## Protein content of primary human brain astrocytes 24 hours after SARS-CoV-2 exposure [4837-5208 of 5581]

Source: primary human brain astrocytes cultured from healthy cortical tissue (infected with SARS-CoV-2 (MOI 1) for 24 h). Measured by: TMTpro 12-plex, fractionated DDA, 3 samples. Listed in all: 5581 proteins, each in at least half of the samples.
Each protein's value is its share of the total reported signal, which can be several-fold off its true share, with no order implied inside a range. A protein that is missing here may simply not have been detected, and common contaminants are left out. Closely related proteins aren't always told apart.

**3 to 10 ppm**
* A2ML1 (Alpha-2-macroglobulin-like protein 1)
* ACP6 (Lysophosphatidic acid phosphatase type 6)
* ADCY6 (Adenylate cyclase type 6)
* AGO1 (Protein argonaute-1)
* ANGPT1 (Angiopoietin-1)
* ANK2 (Ankyrin-2)
* ANKRD1 (Ankyrin repeat domain-containing protein 1)
* ANKRD46 (Ankyrin repeat domain-containing protein 46)
* ARHGAP10 (Rho GTPase-activating protein 10)
* ARHGAP21 (Rho GTPase-activating protein 21)
* ARHGAP31 (Rho GTPase-activating protein 31)
* ARHGEF18 (Rho guanine nucleotide exchange factor 18)
* ASPM (Abnormal spindle-like microcephaly-associated protein)
* ASPSCR1 (Tether containing UBX domain for GLUT4)
* ATG5 (Autophagy protein 5)
* ATP9B (Probable phospholipid-transporting ATPase IIB)
* ATPAF2 (ATP synthase mitochondrial F1 complex assembly factor 2)
* ATXN1 (Ataxin-1)
* AVL9 (Late secretory pathway protein AVL9 homolog)
* AXL (Tyrosine-protein kinase receptor UFO)
* B4GAT1 (Beta-1,4-glucuronyltransferase 1)
* BAZ1A (Bromodomain adjacent to zinc finger domain protein 1A)
* BCR (Breakpoint cluster region protein)
* BIN3 (Bridging integrator 3)
* BRAP (BRCA1-associated protein)
* BRD1 (Bromodomain-containing protein 1)
* BRD8 (Bromodomain-containing protein 8)
* BRPF1 (Peregrin)
* BTBD1 (BTB/POZ domain-containing protein 1)
* BTN3A1 (Butyrophilin subfamily 3 member A1)
* BUD23 (18S rRNA (guanine-N(7))-methyltransferase)
* C17orf75 (Protein Njmu-R1)
* C1GALT1C1 (C1GALT1-specific chaperone 1)
* C1QTNF1 (Complement C1q tumor necrosis factor-related protein 1)
* C2CD2L (Phospholipid transfer protein C2CD2L)
* C2orf49 (Ashwin)
* C6orf47 (Uncharacterized protein C6orf47)
* CBL (E3 ubiquitin-protein ligase CBL)
* CD99 (CD99 antigen)
* CDH6 (Cadherin-6)
* CDIP1 (Cell death-inducing p53-target protein 1)
* CDK12 (Cyclin-dependent kinase 12)
* CDK13 (Cyclin-dependent kinase 13)
* CDKN2A (Cyclin-dependent kinase inhibitor 2A)
* CENPB (Major centromere autoantigen B)
* CEP170B (Centrosomal protein of 170 kDa protein B)
* CHD3 (Chromodomain-helicase-DNA-binding protein 3)
* CHD8 (Chromodomain-helicase-DNA-binding protein 8)
* CHL1 (Neural cell adhesion molecule L1-like protein)
* CHLSN (Protein cholesin)
* CHRAC1 (Chromatin accessibility complex protein 1)
* CHUK (Inhibitor of nuclear factor kappa-B kinase subunit alpha)
* CIC (Protein capicua homolog)
* CLDN1 (Claudin-1)
* CMPK2 (UMP-CMP kinase 2, mitochondrial)
* CNOT7 (CCR4-NOT transcription complex subunit 7)
* COL22A1 (Collagen alpha-1(XXII) chain)
* COMMD4 (COMM domain-containing protein 4)
* COPS7B (COP9 signalosome complex subunit 7b)
* CPE (Carboxypeptidase E)
* CRLF3 (Cytokine receptor-like factor 3)
* CSF1 (Macrophage colony-stimulating factor 1)
* CSGALNACT2 (Chondroitin sulfate N-acetylgalactosaminyltransferase 2)
* CTNNA2 (Catenin alpha-2)
* CUTA (Protein CutA)
* CXCL1 (Growth-regulated alpha protein)
* CXCL12 (Stromal cell-derived factor 1)
* CYFIP2 (Cytoplasmic FMR1-interacting protein 2)
* DCAF13 (DDB1- and CUL4-associated factor 13)
* DCP1A (mRNA-decapping enzyme 1A)
* DDR2 (Discoidin domain-containing receptor 2)
* DDX31 (ATP-dependent DNA helicase DDX31)
* DDX51 (ATP-dependent RNA helicase DDX51)
* DENND2B (DENN domain-containing protein 2B)
* DGCR8 (Microprocessor complex subunit DGCR8)
* DHFR (Dihydrofolate reductase)
* DLG5 (Disks large homolog 5)
* DNAJC21 (DnaJ homolog subfamily C member 21)
* DNAJC6 (Auxilin)
* DNASE1L1 (Deoxyribonuclease-1-like 1)
* DNM1 (Dynamin-1)
* DTNBP1 (Dysbindin)
* DUSP12 (Dual specificity protein phosphatase 12)
* DYSF (Dysferlin)
* EDEM2 (ER degradation-enhancing alpha-mannosidase-like protein 2)
* EGLN1 (Egl nine homolog 1)
* EHBP1L1 (EH domain-binding protein 1-like protein 1)
* EIF1 (Eukaryotic translation initiation factor 1)
* EIF2D (Eukaryotic translation initiation factor 2D)
* ELP3 (Elongator complex protein 3)
* ENPP5 (Ectonucleotide pyrophosphatase/phosphodiesterase family member 5)
* EXT1 (Exostosin-1)
* FAM120B (Constitutive coactivator of peroxisome proliferator-activated receptor gamma)
* FAM8A1 (Protein FAM8A1)
* FARS2 (Phenylalanine--tRNA ligase, mitochondrial)
* FASTKD1 (FAST kinase domain-containing protein 1, mitochondrial)
* FBXO7 (F-box only protein 7)
* FDX2 (Ferredoxin-2, mitochondrial)
* FGFR1 (Fibroblast growth factor receptor 1)
* FHOD1 (FH1/FH2 domain-containing protein 1)
* FITM2 (Acyl-coenzyme A diphosphatase FITM2)
* FN3K (Fructosamine-3-kinase)
* FOCAD (Focadhesin)
* FOSL2 (Fos-related antigen 2)
* FRMD4A (FERM domain-containing protein 4A)
* FRMD5 (FERM domain-containing protein 5)
* FRMD6 (FERM domain-containing protein 6)
* FZD2 (Frizzled-2)
* GATB (Glutamyl-tRNA(Gln) amidotransferase subunit B, mitochondrial)
* GET4 (Golgi to ER traffic protein 4 homolog)
* GFUS (GDP-L-fucose synthase)
* GGT1 (Glutathione hydrolase 1 proenzyme)
* GHDC (GH3 domain-containing protein)
* GORAB (RAB6-interacting golgin)
* GPAT3 (Glycerol-3-phosphate acyltransferase 3)
* GPKOW (G-patch domain and KOW motifs-containing protein)
* GPR176 (G-protein coupled receptor 176)
* GPR180 (Integral membrane protein GPR180)
* GPSM1 (G-protein-signaling modulator 1)
* GRK6 (G protein-coupled receptor kinase 6)
* GSDMA (Gasdermin-A)
* GSDMD (Gasdermin-D)
* GTF2H2 (General transcription factor IIH subunit 2)
* GTF3C3 (General transcription factor 3C polypeptide 3)
* GUF1 (Translation factor GUF1, mitochondrial)
* HDAC3 (Histone deacetylase 3)
* HDAC6 (Protein deacetylase HDAC6)
* HEATR5A (HEAT repeat-containing protein 5A)
* HEATR5B (HEAT repeat-containing protein 5B)
* HECTD4 (Probable E3 ubiquitin-protein ligase HECTD4)
* HEPH (Hephaestin)
* HLA-G (HLA class I histocompatibility antigen, alpha chain G)
* HLCS (Biotin--protein ligase)
* HMGXB4 (HMG domain-containing protein 4)
* HPS5 (BLOC-2 complex member HPS5)
* HSP90AA5P (Putative heat shock protein HSP 90-alpha A5)
* HSPBP1 (Hsp70-binding protein 1)
* HUS1 (Checkpoint protein HUS1)
* IFT122 (Intraflagellar transport protein 122 homolog)
* IL1RAP (Interleukin-1 receptor accessory protein)
* INTS10 (Integrator complex subunit 10)
* INTS9 (Integrator complex subunit 9)
* IP6K1 (Inositol hexakisphosphate kinase 1)
* IPO13 (Importin-13)
* JUND (Transcription factor JunD)
* KATNA1 (Katanin p60 ATPase-containing subunit A1)
* KATNB1 (Katanin p80 WD40 repeat-containing subunit B1)
* KHDC4 (KH homology domain-containing protein 4)
* L1CAM (Neural cell adhesion molecule L1)
* LAYN (Layilin)
* LIMD1 (LIM domain-containing protein 1)
* LIMS4 (LIM and senescent cell antigen-like-containing domain protein 4)
* LIX1L (LIX1-like protein)
* LMBR1 (Limb region 1 protein homolog)
* LMBRD2 (G-protein coupled receptor-associated protein LMBRD2)
* LRP1B (Low-density lipoprotein receptor-related protein 1B)
* LRRC8C (Volume-regulated anion channel subunit LRRC8C)
* LRRC8E (Volume-regulated anion channel subunit LRRC8E)
* LSM14B (Protein LSM14 homolog B)
* LYSMD3 (LysM and putative peptidoglycan-binding domain-containing protein 3)
* MAGED1 (Melanoma-associated antigen D1)
* MANEA (Glycoprotein endo-alpha-1,2-mannosidase)
* MAP2K7 (Dual specificity mitogen-activated protein kinase kinase 7)
* MAP3K7 (Mitogen-activated protein kinase kinase kinase 7)
* MAP4K3 (Mitogen-activated protein kinase kinase kinase kinase 3)
* MAPK7 (Mitogen-activated protein kinase 7)
* MAPKAPK3 (MAP kinase-activated protein kinase 3)
* MARK2 (Serine/threonine-protein kinase MARK2)
* MED4 (Mediator of RNA polymerase II transcription subunit 4)
* MEGF6 (Multiple epidermal growth factor-like domains protein 6)
* METTL15 (12S rRNA N(4)-cytidine methyltransferase METTL15)
* METTL26 (Methyltransferase-like 26)
* MEX3C (RNA-binding E3 ubiquitin-protein ligase MEX3C)
* MFSD12 (Major facilitator superfamily domain-containing protein 12)
* MGARP (Protein MGARP)
* MGST1 (Microsomal glutathione S-transferase 1)
* MIB1 (E3 ubiquitin-protein ligase MIB1)
* MINK1 (Misshapen-like kinase 1)
* MIOS (GATOR2 complex protein MIOS)
* MLF2 (Myeloid leukemia factor 2)
* MON1B (Vacuolar fusion protein MON1 homolog B)
* MORC3 (MORC family CW-type zinc finger protein 3)
* MPG (DNA-3-methyladenine glycosylase)
* MPI (Mannose-6-phosphate isomerase)
* MPPE1 (Metallophosphoesterase 1)
* MRPL10 (Large ribosomal subunit protein uL10m)
* MT-ND2 (NADH-ubiquinone oxidoreductase chain 2)
* MTA3 (Metastasis-associated protein MTA3)
* MTMR6 (Phosphatidylinositol-3,5-bisphosphate 3-phosphatase MTMR6)
* MUL1 (Mitochondrial ubiquitin ligase activator of NFKB 1)
* MVB12A (Multivesicular body subunit 12A)
* MVD (Diphosphomevalonate decarboxylase)
* MYO9A (Unconventional myosin-IXa)
* NAALADL2 (Inactive N-acetylated-alpha-linked acidic dipeptidase-like protein 2)
* NACC2 (Nucleus accumbens-associated protein 2)
* NAPRT (Nicotinate phosphoribosyltransferase)
* NCKIPSD (NCK-interacting protein with SH3 domain)
* NEDD4 (E3 ubiquitin-protein ligase NEDD4)
* NELFA (Negative elongation factor A)
* NFATC2IP (NFATC2-interacting protein)
* NFIB (Nuclear factor 1 B-type)
* NFIX (Nuclear factor 1 X-type)
* NHSL3 (NHS-like protein 3)
* NKIRAS2 (NF-kappa-B inhibitor-interacting Ras-like protein 2)
* NLE1 (Notchless protein homolog 1)
* NME6 (Nucleoside diphosphate kinase 6)
* NMRAL1 (NmrA-like family domain-containing protein 1)
* NMT2 (Glycylpeptide N-tetradecanoyltransferase 2)
* NOM1 (Nucleolar MIF4G domain-containing protein 1)
* NOTCH1 (Neurogenic locus notch homolog protein 1)
* NOVA1 (RNA-binding protein Nova-1)
* NRBP2 (Nuclear receptor-binding protein 2)
* NSL1 (Kinetochore-associated protein NSL1 homolog)
* NT5DC1 (5'-nucleotidase domain-containing protein 1)
* NUBPL (Iron-sulfur cluster transfer protein NUBPL)
* NUDCD2 (NudC domain-containing protein 2)
* NUDT1 (Oxidized purine nucleoside triphosphate hydrolase)
* NUDT16 (U8 snoRNA-decapping enzyme)
* OBSL1 (Obscurin-like protein 1)
* OSBPL11 (Oxysterol-binding protein-related protein 11)
* OSGEPL1 (tRNA N6-adenosine threonylcarbamoyltransferase, mitochondrial)
* OSMR (Oncostatin-M-specific receptor subunit beta)
* OTUD4 (OTU domain-containing protein 4)
* OVCA2 (Esterase OVCA2)
* PANX2 (Pannexin-2)
* PBK (Lymphokine-activated killer T-cell-originated protein kinase)
* PCBP4 (Poly(rC)-binding protein 4)
* PDCL3 (Phosducin-like protein 3)
* PDE4DIP (Myomegalin)
* PDF (Peptide deformylase, mitochondrial)
* PDK1 ([Pyruvate dehydrogenase (acetyl-transferring)] kinase isozyme 1, mitochondrial)
* PDLIM3 (PDZ and LIM domain protein 3)
* PEX1 (Peroxisomal ATPase PEX1)
* PEX13 (Peroxisomal membrane protein PEX13)
* PEX16 (Peroxisomal membrane protein PEX16)
* PEX2 (Peroxisome biogenesis factor 2)
* PEX6 (Peroxisomal ATPase PEX6)
* PGAP4 (GPI-N-acetylgalactosamine transferase PGAP4)
* PIGA (Phosphatidylinositol N-acetylglucosaminyltransferase subunit A)
* PIN4 (Peptidyl-prolyl cis-trans isomerase NIMA-interacting 4)
* PIP4K2A (Phosphatidylinositol 5-phosphate 4-kinase type-2 alpha)
* PKP1 (Plakophilin-1)
* PLCD3 (1-phosphatidylinositol 4,5-bisphosphate phosphodiesterase delta-3)
* PNPO (Pyridoxine-5'-phosphate oxidase)
* POLDIP3 (Polymerase delta-interacting protein 3)
* POLR2I (DNA-directed RNA polymerase II subunit RPB9)
* POTEF (POTE ankyrin domain family member F)
* POTEJ (POTE ankyrin domain family member J)
* PPCS (Phosphopantothenate--cysteine ligase)
* PPFIA4 (Liprin-alpha-4)
* PPM1B (Protein phosphatase 1B)
* PPP2CA (Serine/threonine-protein phosphatase 2A catalytic subunit alpha isoform)
* PPP2R5A (Serine/threonine-protein phosphatase 2A 56 kDa regulatory subunit alpha isoform)
* PPP4R3B (Serine/threonine-protein phosphatase 4 regulatory subunit 3B)
* PREX1 (Phosphatidylinositol 3,4,5-trisphosphate-dependent Rac exchanger 1 protein)
* PRKAR2B (cAMP-dependent protein kinase type II-beta regulatory subunit)
* PRXL2B (Prostamide/prostaglandin F synthase)
* PSME3IP1 (PSME3-interacting protein)
* PTAR1 (Protein prenyltransferase alpha subunit repeat-containing protein 1)
* PTPMT1 (Phosphatidylglycerophosphatase and protein-tyrosine phosphatase 1)
* PTRH1 (Peptidyl-tRNA hydrolase)
* PUM2 (Pumilio homolog 2)
* PYCR3 (Pyrroline-5-carboxylate reductase 3)
* RABEP2 (Rab GTPase-binding effector protein 2)
* RABL6 (Rab-like protein 6)
* RAP1B (Ras-related protein Rap-1b)
* RAP2C (Ras-related protein Rap-2c)
* RBM45 (RNA-binding protein 45)
* RCE1 (CAAX prenyl protease 2)
* RERE (Arginine-glutamic acid dipeptide repeats protein)
* RGL2 (Ral guanine nucleotide dissociation stimulator-like 2)
* RGS19 (Regulator of G-protein signaling 19)
* RHBDF1 (Inactive rhomboid protein 1)
* RIC1 (Guanine nucleotide exchange factor subunit RIC1)
* RIT1 (GTP-binding protein Rit1)
* RNF170 (E3 ubiquitin-protein ligase RNF170)
* RNF31 (E3 ubiquitin-protein ligase RNF31)
* RPS6KA4 (Ribosomal protein S6 kinase alpha-4)
* RPUSD4 (Pseudouridylate synthase RPUSD4, mitochondrial)
* RRAD (GTP-binding protein RAD)
* RSL24D1 (Probable ribosome biogenesis protein RLP24)
* RUFY3 (Protein RUFY3)
* RUNX1 (Runt-related transcription factor 1)
* SAMD4B (Protein Smaug homolog 2)
* SCD (Stearoyl-CoA desaturase)
* SELENOI (Ethanolaminephosphotransferase 1)
* SELENOK (Selenoprotein K)
* SEPTIN6 (Septin-6)
* SIRT2 (NAD-dependent protein deacetylase sirtuin-2)
* SLC25A23 (Mitochondrial adenyl nucleotide antiporter SLC25A23)
* SLC38A5 (Sodium-coupled neutral amino acid transporter 5)
* SLC41A3 (Solute carrier family 41 member 3)
* SLC49A4 (Solute carrier family 49 member 4)
* SLC4A2 (Anion exchange protein 2)
* SLC5A6 (Sodium-dependent multivitamin transporter)
* SLC66A2 (Solute carrier family 66 member 2)
* SLC8A1 (Sodium/calcium exchanger 1)
* SMAD2 (Mothers against decapentaplegic homolog 2)
* SMC4 (Structural maintenance of chromosomes protein 4)
* SMG1 (Serine/threonine-protein kinase SMG1)
* SMG8 (Nonsense-mediated mRNA decay factor SMG8)
* SNX14 (Sorting nexin-14)
* SNX24 (Sorting nexin-24)
* SNX33 (Sorting nexin-33)
* SORL1 (Sortilin-related receptor)
* SOS2 (Son of sevenless homolog 2)
* SPAG1 (Sperm-associated antigen 1)
* SPAST (Spastin)
* SPEG (Striated muscle preferentially expressed protein kinase)
* SSH1 (Protein phosphatase Slingshot homolog 1)
* STARD13 (StAR-related lipid transfer protein 13)
* STARD7 (StAR-related lipid transfer protein 7, mitochondrial)
* STAT5B (Signal transducer and activator of transcription 5B)
* STK26 (Serine/threonine-protein kinase 26)
* STXBP5 (Syntaxin-binding protein 5)
* SUFU (Suppressor of fused homolog)
* TACSTD2 (Tumor-associated calcium signal transducer 2)
* TANC2 (Protein TANC2)
* TAOK3 (Serine/threonine-protein kinase TAO3)
* TBC1D15 (TBC1 domain family member 15)
* TBC1D17 (TBC1 domain family member 17)
* TBC1D22A (TBC1 domain family member 22A)
* TBC1D2B (TBC1 domain family member 2B)
* TBC1D8B (TBC1 domain family member 8B)
* TCTN3 (Tectonic-3)
* TDRD7 (Tudor domain-containing protein 7)
* TEAD1 (Transcriptional enhancer factor TEF-1)
* TGFBR2 (TGF-beta receptor type-2)
* TMEM115 (Transmembrane protein 115)
* TMEM161B (Transmembrane protein 161B)
* TMEM168 (Transmembrane protein 168)
* TMEM9 (Proton-transporting V-type ATPase complex assembly regulator TMEM9)
* TMEM9B (Transmembrane protein 9B)
* TNFRSF10C (Tumor necrosis factor receptor superfamily member 10C)
* TOP1MT (DNA topoisomerase I, mitochondrial)
* TPCN1 (Two pore channel protein 1)
* TRADD (Tumor necrosis factor receptor type 1-associated DEATH domain protein)
* TRAF5 (TNF receptor-associated factor 5)
* TRIM13 (E3 ubiquitin-protein ligase TRIM13)
* TRIM46 (Tripartite motif-containing protein 46)
* TRIM5 (Tripartite motif-containing protein 5)
* TRMT1L (tRNA (guanine(27)-N(2))-dimethyltransferase)
* TRO (Trophinin)
* TSC1 (Hamartin)
* TUBB8 (Tubulin beta-8 chain)
* TUSC3 (Dolichyl-diphosphooligosaccharide--protein glycosyltransferase subunit TUSC3)
* UBQLN4 (Ubiquilin-4)
* UBR7 (Putative E3 ubiquitin-protein ligase UBR7)
* UEVLD (Ubiquitin-conjugating enzyme E2 variant 3)
* ULBP3 (UL16-binding protein 3)
* UNG (Uracil-DNA glycosylase)
* URB2 (Unhealthy ribosome biogenesis protein 2 homolog)
* USP19 (Ubiquitin carboxyl-terminal hydrolase 19)
* USP24 (Ubiquitin carboxyl-terminal hydrolase 24)
* VAMP2 (Vesicle-associated membrane protein 2)
* VASN (Vasorin)
* VPS41 (Vacuolar protein sorting-associated protein 41 homolog)
* VWA5A (von Willebrand factor A domain-containing protein 5A)
* WASHC2A (WASH complex subunit 2A)
* WDR7 (WD repeat-containing protein 7)
* WDTC1 (WD and tetratricopeptide repeats protein 1)
* WIPI1 (WD repeat domain phosphoinositide-interacting protein 1)
* YTHDF1 (YTH domain-containing family protein 1)
* ZBTB8OS (Protein archease)
* ZFP91 (E3 ubiquitin-protein ligase ZFP91)
* ZFX (Zinc finger X-chromosomal protein)
* ZNF330 (Zinc finger protein 330)
* ZNF462 (Zinc finger protein 462)
* ZNF48 (Zinc finger protein 48)
* ZNF609 (Zinc finger protein 609)
* ZNF800 (Zinc finger protein 800)
* ZSWIM8 (Zinc finger SWIM domain-containing protein 8)